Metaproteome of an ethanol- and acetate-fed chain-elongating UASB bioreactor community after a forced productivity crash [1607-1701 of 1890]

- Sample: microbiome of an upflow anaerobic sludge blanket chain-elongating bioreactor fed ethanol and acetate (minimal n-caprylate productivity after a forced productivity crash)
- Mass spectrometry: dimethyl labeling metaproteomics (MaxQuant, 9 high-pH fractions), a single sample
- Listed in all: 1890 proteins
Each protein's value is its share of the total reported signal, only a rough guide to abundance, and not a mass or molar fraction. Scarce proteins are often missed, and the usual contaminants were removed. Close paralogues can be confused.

Gene or accession,Description,Amount (ppm)
LFLGAOMM_02732,NADPH dehydrogenase - Unknown,8.5
KGNDNHFD_08187,Histidine--tRNA ligase,8.5
NIAEOJFJ_02442,50S ribosomal protein L3 - Oscillibacter valericigenes,8.5
PCICCDGE_01033,Flavoredoxin - Eubacteriaceae,8.4
AFEONCJP_02800,50S ribosomal protein L1 - Clostridium lundense,8.4
BLCCOBKB_04220,"2,3,4,5-tetrahydropyridine-2,6-dicarboxylate N-acetyltransferase - Clostridium kluyveri",8.4
DKENKKIK_00407,Protein YhgF - Clostridiales bacterium,8.3
IFANIBPA_05033,Bifunctional oligoribonuclease and PAP phosphatase NrnA - Oscillibacter sp. 1-3,8.3
GIECBLKB_02446,putative tautomerase - Desulfovibrio,8.3
JLHBBLNE_00092,DNA-binding protein HU - Thermoanaerobacteraceae,8.3
PCICCDGE_06917,50S ribosomal protein L29 - Clostridium,8.2
ENPLCKIN_01110,Succinyl-CoA:acetate CoA-transferase - Unknown,8.2
BKBEAHCH_00120,M18 family aminopeptidase 1 - Pseudoflavonifractor,8.2
PDNOGKOG_00465,Ribosome-recycling factor - Unknown,8.2
DOMFCAEI_01764,Phosphoserine aminotransferase - Lachnospiraceae,8.1
ILIDABPK_00574,Formate dehydrogenase subunit alpha - Slackia,8.1
MIOKOMPF_04317,Extracellular matrix regulatory protein A - Clostridium kluyveri,8.1
FBMCFOHI_01269,"6,7-dimethyl-8-ribityllumazine synthase - Methanobacterium congolense",8.1
KAMHCGAJ_00762,hypothetical protein - Unknown,8
FBMCFOHI_01273,Gallate decarboxylase - Methanobacterium congolense,8
BLCCOBKB_01714,Nicotinate phosphoribosyltransferase pncB2 - Clostridium kluyveri,7.9
IFANIBPA_00518,Hydroperoxy fatty acid reductase gpx1 - Marasmitruncus massiliensis,7.9
BALNKIIK_04801,V-type sodium ATPase catalytic subunit A - Oscillibacter valericigenes,7.9
NIAEOJFJ_02140,1-deoxy-D-xylulose-5-phosphate synthase - Unknown,7.9
GIECBLKB_01215,Copper chaperone CopZ - Desulfovibrio,7.8
LFLGAOMM_08158,hypothetical protein - unclassified Clostridium,7.8
AFAEDCOF_05662,Protein GrpE - unclassified Clostridium,7.8
LFLGAOMM_03067,"Aspartate/prephenate aminotransferase - environmental samples <firmicutes,phylum Firmicutes",7.7
IFBLFBGO_08848,Ribosome biogenesis GTPase A - Firmicutes,7.7
LFLGAOMM_07980,Gamma-glutamyl phosphate reductase - Bacillales,7.7
PNJNOIGG_00514,Putative aldehyde dehydrogenase AldA - Marasmitruncus massiliensis,7.7
MIOKOMPF_05041,hypothetical protein - Clostridium kluyveri,7.7
LFLGAOMM_08742,Choline transport ATP-binding protein OpuBA - Clostridiales bacterium,7.7
FBMCFOHI_02888,Enolase - Methanobacterium congolense,7.7
MIOKOMPF_03812,Purine nucleoside phosphoramidase - Clostridium kluyveri,7.6
LGFCCBFH_00024,Ribonuclease J 1 - Methanobacterium congolense,7.6
LFLGAOMM_08714,Hydroxypyruvate reductase - Clostridiales bacterium,7.6
MIOKOMPF_03336,hypothetical protein - Clostridium kluyveri,7.6
AFAEDCOF_05876,Glycogen phosphorylase - unclassified Clostridium,7.6
MIOKOMPF_02063,DEAD-box ATP-dependent RNA helicase CshA - Clostridium kluyveri,7.6
MIOKOMPF_03065,Thioredoxin reductase - Clostridium kluyveri,7.6
MIOKOMPF_05991,N-acetylmuramoyl-L-alanine amidase LytC - Clostridium kluyveri,7.5
MIOKOMPF_02712,hypothetical protein - Clostridium kluyveri,7.5
MIOKOMPF_02944,Ribose-phosphate pyrophosphokinase - Clostridium kluyveri,7.5
LFLGAOMM_08984,hypothetical protein - Clostridiales bacterium,7.5
LFLGAOMM_05363,2-hydroxyisocaproyl-CoA dehydratase activator - Clostridia bacterium,7.4
FBMCFOHI_00726,hypothetical protein - Methanobacterium congolense,7.3
FBMCFOHI_01447,hypothetical protein - Methanobacterium congolense,7.3
CBNDHMNI_00067,hypothetical protein - unclassified Bacillus,7.2
LNDDGCEA_02119,"Small, acid-soluble spore protein C2",7.2
MIOKOMPF_02509,Uracil phosphoribosyltransferase - Clostridium kluyveri,7.2
MIOKOMPF_05173,Endolytic peptidoglycan transglycosylase RlpA - Clostridium beijerinckii,7.2
FBMCFOHI_00730,50S ribosomal protein L11 - Methanobacterium congolense,7.1
MIOKOMPF_02747,hypothetical protein - Clostridium beijerinckii,7.1
PCICCDGE_02110,Aspartate aminotransferase - Clostridiaceae,7.1
KDODCLLP_00094,hypothetical protein - Unknown,7
FBMCFOHI_01222,Nitric oxide reductase - Methanobacterium congolense,7
IFBLFBGO_08524,Homoserine dehydrogenase - Clostridiales bacterium,7
FIDIJFMP_00258,Long-chain primary alcohol dehydrogenase AdhA - Unknown,6.9
GDIIGMBI_03249,hypothetical protein - Bacteroides,6.9
AFAEDCOF_06680,Histidinol-phosphatase - Clostridium sp. P21,6.9
BLCCOBKB_00853,Chaperone protein DnaK - Clostridium kluyveri,6.9
KAMHCGAJ_00327,Fructose-bisphosphate aldolase class 1 - unclassified Paenibacillus,6.8
EOEMFCMO_01909,10 kDa chaperonin - Sporanaerobacter sp. PP17-6a,6.8
DHFDADEP_01596,Vitamin B12 import ATP-binding protein BtuD - Eukaryota,6.8
GPCMENHO_00256,Ascorbate-specific PTS system EIIB component - Clostridium,6.8
PCICCDGE_04382,2-aminoadipate transaminase - Clostridium sp. JN-9,6.8
LFLGAOMM_08139,hypothetical protein - Oscillibacter sp. 1-3,6.7
IFBLFBGO_08649,Thiosulfate sulfurtransferase GlpE - Ruminococcaceae,6.7
BLCCOBKB_03719,Protein translocase subunit SecA - Clostridium kluyveri,6.7
BALNKIIK_02158,Ribosome-recycling factor - Firmicutes bacterium CAG:555,6.6
GIECBLKB_01073,Formate dehydrogenase 2 subunit beta (cytochrome c-553) - Desulfovibrio sp. AM18-2,6.6
LFLGAOMM_08743,Coenzyme A biosynthesis bifunctional protein CoaBC - Clostridiales bacterium,6.6
PCICCDGE_03170,PTS system N-acetylglucosamine-specific EIICB component - Clostridium sp. JN-9,6.6
BMANEDBH_01833,Membrane lipoprotein TmpC - Unknown,6.6
EDLHGOAP_00330,hypothetical protein - Methanobacterium,6.6
ILIDABPK_02979,Cytochrome c-552 - Terrabacteria group,6.6
LFLGAOMM_08515,hypothetical protein - Clostridiales bacterium,6.5
LGFCCBFH_00075,Biotin carboxylase - Methanobacterium congolense,6.5
BLCCOBKB_04031,Phosphoglycerate kinase - Clostridium kluyveri,6.4
IFANIBPA_04820,Hydroxypyruvate reductase - Oscillibacter valericigenes,6.4
ILIDABPK_02190,putative ferredoxin-like protein YdhY - Cryptobacterium curtum,6.4
BLCCOBKB_02114,hypothetical protein - Clostridium kluyveri,6.4
LFLGAOMM_09019,Beta sliding clamp - Clostridiales bacterium,6.4
IFBLFBGO_08082,Pyridoxal 5-phosphate synthase subunit PdxT - Unknown,6.3
MIOKOMPF_03747,Cell shape-determining protein MreB - Clostridium kluyveri,6.3
KGNDNHFD_06484,hypothetical protein - Paenibacillaceae,6.2
BLCCOBKB_01886,Imidazole glycerol phosphate synthase subunit HisH - Clostridium kluyveri,6.2
LFLGAOMM_08290,Adenylosuccinate lyase - Clostridiales bacterium,6.2
BALNKIIK_00663,Transcription elongation factor GreA - Oscillibacter ruminantium,6.2
LFLGAOMM_07695,Bifunctional chorismate mutase/prephenate dehydratase - unclassified Pseudoflavonifractor,6.1
ILIDABPK_03139,hypothetical protein - Unknown,6.1
DKENKKIK_00110,Chaperone SurA - Clostridiales bacterium,6
DKENKKIK_00045,hypothetical protein - Clostridiales bacterium,6
BALNKIIK_04474,Phosphoglycerate kinase - Oscillibacter,6